Title: EEF1AKMT2 (EEF1A lysine methyltransferase 2) in Homo sapiens

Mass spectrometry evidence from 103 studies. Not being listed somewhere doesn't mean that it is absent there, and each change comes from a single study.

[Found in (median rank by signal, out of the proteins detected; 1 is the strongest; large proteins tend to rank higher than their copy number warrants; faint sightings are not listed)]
* NT2-D1 cells; #220 of 4800 (1 study)
* SW620 cells; #2600 of 6500 (1 study)
* 1321N1 cells; #3400 of 11000 (1 study)
* K029A cells; #2700 of 6300 (1 study)
* LP-1 cells; #3700 of 8100 (1 study)
* MDA-MB-231 cells; #3600 of 7300 (3 studies, 2800 to 6200)
* PANC-1 cells; #3600 of 7200 (4 studies, 3100 to 4800)
* iPSC-derived cardiomyocytes; #4100 of 8600 (2 studies, 2300 to 5800)
* lymphoma cell lines; #4200 of 9100 (1 study)
* H1299 cells; #4000 of 7500 (2 studies)
* NCI-H2030 cells; #4100 of 7900 (1 study)
* induced pluripotent stem cells; #4100 of 7900 (4 studies, 3700 to 4300)
* NB1 cells; #4300 of 8300 (2 studies, 3800 to 4900)
* HEL cells; #3500 of 5500 (1 study)
* Hs 578T cells; #3500 of 5500 (1 study)
* A431 cells; #4300 of 7900 (1 study)
* OPM-2 cells; #4400 of 8100 (1 study)
* MCF-7 cells; #4200 of 7300 (6 studies, 2100 to 4600)
* HCT116 cells; #4300 of 7700 (6 studies, 3800 to 5300)
* T-ALL cells; #4300 of 7500 (1 study)
* K562 cells; #4400 of 7700 (5 studies, 3500 to 5300)
* OV81.2 cells; #4300 of 7200 (1 study)
* Jurkat cells; #4400 of 7500 (8 studies, middle half 4000 to 5100)
* A2780 cells; #4400 of 7600 (2 studies, 3800 to 5100)
* MM.1S cells; #4300 of 7000 (3 studies, 3200 to 5000)
* pluripotent stem cells; #3900 of 5600 (1 study)
* cerebral organoids; #4400 of 7200 (2 studies, 4400 to 4500)
* cancer cell lines; #4500 of 7300 (1 study)
* BLM cells; #4600 of 7700 (1 study)
* iPSC-derived midbrain progenitor cells; #4300 of 6700 (1 study)
* Flp-In 293 cells; #4600 of 7700 (1 study)
* HAP1 cells; #4800 of 8000 (2 studies, 3700 to 5900)
* TEX cells; #4400 of 6800 (1 study)
* SK-MEL-147 cells; #4800 of 8000 (1 study)
* PC-3 cells; #5300 of 9000 (1 study)
* A549 cells; #4900 of 7700 (4 studies, 3400 to 6000)
* foreskin fibroblasts; #5300 of 9000 (1 study)
* Huh7 cells; #5300 of 9000 (2 studies, 5000 to 5600)
* cholangiocytes; #4900 of 7500 (1 study)
* KBM-7 cells; #5000 of 7500 (1 study)
* mobilized peripheral blood CD34+ cells; #5200 of 8300 (1 study)
* HEK293T cells; #5700 of 9800 (2 studies, 5400 to 6000)
* HepG2 cells; #4900 of 7300 (3 studies, 3900 to 6500)
* LPS141 cells; #5300 of 8200 (1 study)
* HEK293 Flp-In cells; #5400 of 8400 (1 study)
* HT-29 cells; #5700 of 9400 (2 studies, 5600 to 5700)
* prostate cancer cells; #5800 of 9600 (1 study)
* neural stem cells; #5400 of 8400 (2 studies, 4600 to 6100)
* H441 cells; #5100 of 7600 (1 study)
* HEK293 cells; #5600 of 9000 (3 studies, 4700 to 7300)
* NCI-H1975 cells; #5300 of 7900 (1 study)
* iPSC-derived macrophages; #5700 of 9100 (1 study)
* NCI-H660 cells; #5900 of 9500 (1 study)
* NALM-6 cells; #5500 of 8100 (1 study)
* trophectoderm-like cells; #5700 of 8600 (1 study)
* SH-SY5Y cells; #6000 of 9500 (2 studies, 5700 to 6300)
* embryonic stem cells; #5900 of 9000 (3 studies, 3000 to 6300)
* LNCaP cells; #5900 of 8800 (1 study)
* SW480 cells; #5900 of 8800 (2 studies)
* PSN1 cells; #6000 of 8900 (1 study)
* embryoid bodies; #6000 of 9000 (1 study)
* A549 cells (Homo sapiens with Influenza A virus); #6000 of 8600 (1 study)

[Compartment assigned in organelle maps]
* cytosol; NCI-H2009 cells, HEK293 cells

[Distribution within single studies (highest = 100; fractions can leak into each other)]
* HCC1937 cells 100, MCF7 cells 73, BT-549 cells 69, HCC1569 cells 66, down to HCC1187 cells 50
* HCC38 cells 100, HCC1143 cells 79, CAL-51 cells 74, MCF7 cells 71, down to MDA-MB-157 cells 45
* HCC1937 cells 100, HCC1599 cells 82, MDA-MB-453 cells 61, SUM185PE cells 60, down to MDA-MB-468 cells 44
* ALL-SIL cells 100, RPMI-8402 cells 94, PF-382 cells 84, COG-LL-355h cells 81, down to 697 cells 26
* RPE1 cells 100, HCT116 cells 91, U2OS cells 30, HEK293T cells 22
* NCI-H2030 cells 100, A431 cells 92, Jurkat cells 78, K562 cells 73, down to SK-MEL-2 cells 20
* PANC-1 cells 100, SW1990 cells 20, Panc 10.05 cells 19, HPAC cells 9, down to AsPC-1 cells 1

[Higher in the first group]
* chronic heat stress 39 °C for 1 day vs 37 °C, wild type, in human HEK293T cells: 1.6x (n=3)
* chronic heat stress 39 °C for 4 days vs 37 °C, wild type, in human HEK293T cells: 1.6x (n=3)
* iPSC 201B7 vs parental dermal fibroblasts, in human induced pluripotent stem cells 201B7 vs human dermal fibroblasts HDF1388 in culture: 1.6x (n=3)
* day 60 vs day 5 of maturation, cTnC D65A mutant, in human iPSC-derived cardiomyocytes: 3.2x (n=3)
* day 18 vs day 0 of neuronal induction, 3D culture, in human ReNcell neural stem cells differentiated into neurons: 1.5x (n=2)
* DON vs untreated, in human U937 promonocytic cells: 1.3x (n=3)

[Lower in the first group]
* osteogenic induction for 14 days vs growth medium (day 0), mock control cells, in human ASC/TERT1 adipose-derived mesenchymal stem cells carrying an empty vector: 1.5x (n=3)
* osteogenic induction for 14 days vs growth medium (day 0), control shRNA cells, in human ASC/TERT1 adipose-derived mesenchymal stem cells carrying a control shRNA vector: 1.9x (n=3)
* gefitinib-resistant HCC827/GR vs parental HCC827, in human HCC827 lung adenocarcinoma cells: quantified only in HCC827 parental (n=3)
* chronic heat stress 39 °C for 4 days vs 37 °C, Hsp90α knockout, in human HEK293T cells: 1.6x (n=3)
* replicative senescent vs proliferative, in NP-40-soluble fraction of human IMR90 lung fibroblasts: 1.8x (n=4)
* replicative senescent vs proliferative, in total lysate of human IMR90 lung fibroblasts: 2.1x (n=4)
* serum starvation (0.01% FBS, 1 day) vs complete medium, in proliferative early-passage human IMR90 lung fibroblasts: 1.6x (n=3)
* day 17 of differentiation vs day 0, in human induced pluripotent stem cells differentiated into keratinocytes in culture: 1.9x (n=5)
* day 10 of neuronal differentiation vs undifferentiated iPSCs, in human KOLF2.1J iPSCs differentiated into neurons in culture: 1.8x (n=5)
* day 14 of neuronal differentiation vs undifferentiated iPSCs, in human KOLF2.1J iPSCs differentiated into neurons in culture: 1.5x (n=5)
* day 21 of neuronal differentiation vs undifferentiated iPSCs, in human KOLF2.1J iPSCs differentiated into neurons in culture: 1.6x (n=5)
* day 28 of neuronal differentiation vs undifferentiated iPSCs, in human KOLF2.1J iPSCs differentiated into neurons in culture: 2.4x (n=5)
* day 7 of differentiation vs day 0 iPSCs, in human Ff-I01 iPSCs differentiated into hepatocyte-like cells in 2D culture: 3x (n=3)
* day 9 of differentiation vs day 0 iPSCs, in human Ff-I01 iPSCs differentiated into hepatocyte-like cells in 2D culture: 2.9x (n=3)
* day 11 of differentiation vs day 0 iPSCs, in human Ff-I01 iPSCs differentiated into hepatocyte-like cells in 2D culture: 3.5x (n=3)
* day 13 of differentiation vs day 0 iPSCs, in human Ff-I01 iPSCs differentiated into hepatocyte-like cells in 2D culture: 2.9x (n=3)
* day 21 of differentiation vs day 0 iPSCs, in human Ff-I01 iPSCs differentiated into hepatocyte-like cells in 2D culture: 4x (n=3)
* RMC-7977 (168 h) vs DMSO, in human PANC-1 pancreatic cancer cells: 1.7x (n=3)
* differentiation for 10 days vs undifferentiated, wild type, in human SH-SY5Y neuroblastoma cells: 1.7x (n=3)
* PMA-differentiated M0 macrophages vs undifferentiated THP-1 monocytes, in PMA-differentiated human THP-1 macrophages vs human THP-1 cells: 2.5x (n=3)
* TBXT-inhibiting DARPin D4 vs control DARPin E3_5, both with IGFBP3 knockout, in human UM-Chor1 chordoma cells expressing Cas9: 1.7x (n=3)

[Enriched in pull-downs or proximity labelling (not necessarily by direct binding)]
* StcE E447D pull-down vs unenriched lysate, in StcE E447D mucin pull-downs from human Capan-2 pancreatic cancer cell lysate vs human Capan-2 pancreatic cancer cell lysate: 25x (n=3)
* PARP10 pull-down vs control pull-down, in His-PARP10 pull-downs from human HCT116 cell lysate: quantified only in PARP10 (n=4)
* StcE E447D pull-down vs unenriched lysate, in StcE E447D mucin pull-downs from human SK-BR-3 breast cancer cell lysate vs human SK-BR-3 breast cancer cell lysate: 13x (n=3)

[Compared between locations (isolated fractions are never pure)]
* HLE cells vs PH5CH hepatocytes, in Homo sapiens: 3.8x higher (n=3)

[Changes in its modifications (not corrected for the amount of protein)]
* S21 phosphorylation (Q5JPI9): DYRK1B-SFB overexpression (doxycycline, 36 h) vs DYRK1B control line, in human RPE1 epithelial cells: 1.7x higher (n=2)
* S21 phosphorylation (Q5JPI9): 4 days vs 0 min of differentiation, in human pluripotent stem cells differentiating into cerebral organoids: 1.3x higher (n=4)
* S21 phosphorylation (Q5JPI9): 8 days vs 0 min of differentiation, in human pluripotent stem cells differentiating into cerebral organoids: 1.5x higher (n=4)